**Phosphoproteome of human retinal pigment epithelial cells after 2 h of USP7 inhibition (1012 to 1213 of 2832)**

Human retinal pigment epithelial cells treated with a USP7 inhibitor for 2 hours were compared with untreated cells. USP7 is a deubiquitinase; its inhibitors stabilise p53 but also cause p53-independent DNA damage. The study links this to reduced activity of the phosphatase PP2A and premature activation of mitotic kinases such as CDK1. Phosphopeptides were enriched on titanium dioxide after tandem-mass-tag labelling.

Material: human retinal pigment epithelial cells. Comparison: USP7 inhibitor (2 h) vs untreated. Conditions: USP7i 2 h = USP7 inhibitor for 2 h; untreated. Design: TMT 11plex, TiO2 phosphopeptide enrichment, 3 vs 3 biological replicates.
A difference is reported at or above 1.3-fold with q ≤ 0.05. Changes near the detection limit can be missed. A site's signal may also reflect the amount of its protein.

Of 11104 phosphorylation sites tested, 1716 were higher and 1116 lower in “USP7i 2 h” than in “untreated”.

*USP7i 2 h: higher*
Gene	Site	Accession	Factor	Same direction in
IGF2R	S2479	P11717	1.8x	3/3
SYNPO	T461	Q8N3V7	1.8x	3/3
GOLGA4	S92	Q13439	1.8x	3/3
MARCKS	S167	P29966	1.8x	3/3
RPS6KA4	T687	O75676	1.8x	3/3
EML1	S113	O00423	1.8x	3/3
BNC2	S515	Q6ZN30	1.8x	3/3
NUP50	S221	Q9UKX7	1.8x	3/3
CIRBP	S152	Q14011	1.8x	3/3
PPP1R18	S209 and/or S213	Q6NYC8	1.8x	3/3
CSNK1D	S331	P48730	1.8x	3/3
PTTG2/PTTG1	S165	Q9NZH5	1.8x	3/3
AKAP12	T1116	Q02952	1.8x	3/3
COPB2	S787	P35606	1.8x	3/3
PDCD11	S26	Q14690	1.8x	3/3
ADD1	S586	P35611	1.8x	3/3
AKAP12	S286	Q02952	1.8x	3/3
AHNAK	S5031	Q09666	1.8x	3/3
BAD	S118	Q92934	1.8x	3/3
PHLDB2	T404	Q86SQ0	1.8x	3/3
ANLN	T1055	Q9NQW6	1.8x	3/3
SZRD1	S107	Q7Z422	1.8x	3/3
LMO7	S895	Q8WWI1	1.8x	3/3
FLNB	S983	O75369	1.8x	3/3
ATXN2L	S335	Q8WWM7	1.8x	3/3
HMGN1	S7	P05114	1.8x	3/3
AKAP13	T1149	Q12802	1.8x	3/3
TUBB	T55	P07437	1.8x	3/3
TNKS1BP1	S601	Q9C0C2	1.8x	3/3
MAP1B	S2327	P46821	1.8x	3/3
SEPTIN9	S96	Q9UHD8	1.8x	3/3
TUBB/TUBB4B/TUBB4A/…	S339	P07437	1.8x	3/3
MCM3AP	S538	O60318	1.8x	3/3
RAI1	S1590	Q7Z5J4	1.8x	3/3
SSR1	S247	P43307	1.8x	3/3
CD276	S525	Q5ZPR3	1.8x	3/3
H1-10	S2	Q92522	1.8x	3/3
MDH2	S310	P40926	1.8x	3/3
SH3KBP1	S436	Q96B97	1.8x	3/3
TAF7	S159	Q15545	1.8x	3/3
CIRBP	S148	Q14011	1.8x	3/3
PRRC2C	T2673	Q9Y520	1.8x	3/3
AHNAK2	S1710	Q8IVF2	1.8x	3/3
LUZP1	S569	Q86V48	1.8x	3/3
RPS21	S18	P63220	1.8x	3/3
GORASP2	T222	Q9H8Y8	1.8x	3/3
TMPO	S436	P42166	1.8x	3/3
RGL2	S409	O15211	1.8x	3/3
NPM1	S260	P06748	1.8x	3/3
MPDZ	S1078	O75970	1.8x	3/3
MYO9B	T733	Q13459	1.8x	3/3
CLSPN	S810	Q9HAW4	1.8x	3/3
LMNA	T424	P02545	1.8x	3/3
MACO1	S244	Q8N5G2	1.8x	3/3
SQSTM1	S276	Q13501	1.8x	3/3
AMOTL2	T765	Q9Y2J4	1.8x	3/3
RIN1	S611	Q13671	1.8x	3/3
PPME1	S243	Q9Y570	1.8x	3/3
ITGA3	S1042	P26006	1.8x	3/3
BCCIP	S234	Q9P287	1.8x	3/3
MAP1B	S1852	P46821	1.8x	3/3
CCDC88A	S1702	Q3V6T2	1.8x	3/3
MARK3	S601	P27448	1.8x	3/3
CDK13	S260	Q14004	1.8x	3/3
DBNL	S275	Q9UJU6	1.8x	3/3
DPYSL3	T514	Q14195	1.8x	3/3
AKAP12	S283	Q02952	1.8x	3/3
SPECC1L	S835	Q69YQ0	1.8x	3/3
TBC1D4	S566	O60343	1.8x	3/3
CENPF	S3054	P49454	1.8x	3/3
CLTA	S105	P09496	1.8x	3/3
ENAH	S477	Q8N8S7	1.8x	3/3
CCDC88A	S1417	Q3V6T2	1.8x	3/3
CLSPN	S846	Q9HAW4	1.8x	3/3
ADD2	S619	P35612	1.8x	3/3
TBC1D4	S591	O60343	1.8x	3/3
ASPM	S170	Q8IZT6	1.8x	3/3
CCNB2	S274	O95067	1.8x	3/3
DDX5	S520	P17844	1.8x	3/3
MYLK	T335	Q15746	1.8x	3/3
PHLDB1	S489	Q86UU1	1.7x	3/3
MYO9B	S1405	Q13459	1.7x	3/3
ARHGAP1	S51	Q07960	1.7x	3/3
PCNT	S1653	O95613	1.7x	3/3
NUF2	S171	Q9BZD4	1.7x	3/3
RBM15	S722	Q96T37	1.7x	3/3
USP37	S138	Q86T82	1.7x	3/3
TRA2B	S216	P62995	1.7x	3/3
RPP38	S253	P78345	1.7x	3/3
TNKS1BP1	S178	Q9C0C2	1.7x	3/3
JPT2	S144	Q9H910	1.7x	3/3
MKI67	S859	P46013	1.7x	3/3
SRP54	S18	P61011	1.7x	3/3
C3orf38	T110	Q5JPI3	1.7x	3/3
SVIL	S1322	O95425	1.7x	3/3
PXN	T132	P49023	1.7x	3/3
LMO7	S300	Q8WWI1	1.7x	3/3
PXN	S130	P49023	1.7x	3/3
CEP250	S1295	Q9BV73	1.7x	3/3
NUP98	S612	P52948	1.7x	3/3
ARHGEF2	S645	Q92974	1.7x	3/3

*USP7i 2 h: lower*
Gene	Residue	Protein id	Factor	Same direction in
JARID2	S331	Q92833	1.5x	3/3
TP53BP1	S862	Q12888	1.5x	3/3
PRP4K	S379 and/or S383	Q13523	1.5x	3/3
DIDO1	S1040	Q9BTC0	1.5x	3/3
TACC1	T504	O75410	1.5x	3/3
BZW1	S411	Q7L1Q6	1.5x	3/3
SURF2	T190	Q15527	1.5x	3/3
LMNB2	S420	Q03252	1.5x	3/3
NAV3	S1245	Q8IVL0	1.5x	3/3
SRRM2	S1383	Q9UQ35	1.5x	3/3
SPTBN1	S2341	Q01082	1.5x	3/3
PTDSS1	S442	P48651	1.5x	3/3
TRA2A	T204	Q13595	1.5x	3/3
CAVIN1	S365	Q6NZI2	1.5x	3/3
ARAF	T253	P10398	1.5x	3/3
SRRM2	S2684	Q9UQ35	1.5x	3/3
HRH1	S233	P35367	1.5x	3/3
AKT1	T450	P31749	1.5x	3/3
HNRNPA2B1	S324	P22626	1.5x	3/3
NIFK	T223	Q9BYG3	1.5x	3/3
RAI14	S419	Q9P0K7	1.5x	3/3
ARFGAP2	S368	Q8N6H7	1.5x	3/3
SLC20A1	S267	Q8WUM9	1.5x	3/3
ACIN1	S729	Q9UKV3	1.5x	3/3
SSR1	S268	P43307	1.5x	3/3
H1-4	S187	P10412	1.5x	3/3
PHF3	S1642	Q92576	1.5x	3/3
CHAMP1	S214	Q96JM3	1.5x	3/3
AFAP1	S342 and/or S343	Q8N556	1.5x	3/3
KIF20B	T560	Q96Q89	1.5x	3/3
NEXN	S226	Q0ZGT2	1.5x	3/3
EIF4G3	S1409	O43432	1.5x	3/3
SH2D5	S12	Q6ZV89	1.5x	3/3
DNTTIP1	S161	Q9H147	1.5x	3/3
NOP2	S732	P46087	1.5x	3/3
BRMS1	S237	Q9HCU9	1.5x	3/3
SRRM2	S1693	Q9UQ35	1.5x	3/3
NUMA1	S1789	Q14980	1.5x	3/3
CCNL1	S335	Q9UK58	1.5x	3/3
PPHLN1	S121	Q8NEY8	1.5x	3/3
ITPRID2	S153 and/or S156	P28290	1.5x	3/3
GPRIN1	S744	Q7Z2K8	1.5x	3/3
NPM1	S125	P06748	1.5x	3/3
TMEM201	S441	Q5SNT2	1.5x	3/3
LRWD1	S253	Q9UFC0	1.5x	3/3
WWP2	S211	O00308	1.5x	3/3
SLC38A2	Y41	Q96QD8	1.5x	3/3
TCOF1	S381	Q13428	1.5x	3/3
RAI14	T360	Q9P0K7	1.5x	3/3
UHRF1	T93	Q96T88	1.5x	3/3
CTR9	S1085	Q6PD62	1.5x	3/3
GLYR1	S158	Q49A26	1.5x	3/3
KLF16	S109	Q9BXK1	1.5x	3/3
SETX	S947	Q7Z333	1.5x	3/3
SCFD1	S303	Q8WVM8	1.5x	3/3
CHAMP1	S204	Q96JM3	1.5x	3/3
NCOR2	S922	Q9Y618	1.5x	3/3
FOXK2	S30	Q01167	1.5x	3/3
RECQL5	S815	O94762	1.5x	3/3
CHAF1A	S951	Q13111	1.5x	3/3
SRRM2	S973	Q9UQ35	1.5x	3/3
RBM12	S420	Q9NTZ6	1.5x	3/3
RBM6	S1025	P78332	1.5x	3/3
SRSF9	S193	Q13242	1.5x	3/3
RIF1	S2348	Q5UIP0	1.5x	3/3
ITPRID2	S665	P28290	1.5x	3/3
UHRF1	S95	Q96T88	1.5x	3/3
PARD3/PARD3B	S924	Q8TEW0	1.5x	3/3
MKI67	S1131	P46013	1.5x	3/3
PPFIA1	S244	Q13136	1.5x	3/3
NSUN2	S751	Q08J23	1.5x	3/3
SEC61B	S17	P60468	1.5x	3/3
PGRMC1	S181	O00264	1.5x	3/3
ACIN1	S655	Q9UKV3	1.5x	3/3
PCM1	S110	Q15154	1.5x	3/3
AKAP11	S456	Q9UKA4	1.5x	3/3
CCDC9	S80	Q9Y3X0	1.5x	3/3
FOXC2	S219	Q99958	1.5x	3/3
YEATS2	S372	Q9ULM3	1.5x	3/3
ARHGEF28	S624	Q8N1W1	1.5x	3/3
RYBP	S227	Q8N488	1.5x	3/3
MRGBP	S194	Q9NV56	1.5x	3/3
MPZL1	S219	O95297	1.5x	3/3
SAFB	S589	Q15424	1.5x	3/3
CARMIL1	S1331	Q5VZK9	1.5x	3/3
CCNY	S324	Q8ND76	1.5x	3/3
ZZEF1	S981	O43149	1.5x	3/3
KDM5C	S301	P41229	1.5x	3/3
MAP1B	S541	P46821	1.5x	3/3
OTUD4	S893	Q01804	1.5x	3/3
RBMX/RBMXL1	S328	P38159	1.5x	3/3
ZC3H13	S204	Q5T200	1.5x	3/3
TJP2	S292 and/or S294 and/or S296	Q9UDY2	1.5x	3/3
TRIP10	S298	Q15642	1.5x	3/3
RBMX/RBMXL1	S208	P38159	1.5x	3/3
ALKBH5	S384	Q6P6C2	1.5x	3/3
ALKBH5	S371	Q6P6C2	1.5x	3/3
PRR12	T1561 and/or S1568	Q9ULL5	1.5x	3/3
RAB3IP	S154	Q96QF0	1.5x	3/3
TOP2A/TOP2B	S1162 and/or S1164	P11388	1.5x	3/3
TNS1	S1032	Q9HBL0	1.5x	3/3